== Glycine max CAT3, Catalase-3 ==

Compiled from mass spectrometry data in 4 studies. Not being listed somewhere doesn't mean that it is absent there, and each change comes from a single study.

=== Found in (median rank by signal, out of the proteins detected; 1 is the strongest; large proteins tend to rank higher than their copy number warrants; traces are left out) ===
* alternative protein food — rank 510 of 4300 (1 study)
* leaf (Glycine max with Tetranychus urticae) — rank 500 of 840 (1 study)
* leaf — rank 1500 of 4000 (2 studies, 430 to 2500)

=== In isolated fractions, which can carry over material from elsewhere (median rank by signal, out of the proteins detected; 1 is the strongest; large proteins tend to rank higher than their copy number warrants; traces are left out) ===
* root nodule, mitochondria — rank 260 of 2600 (1 study)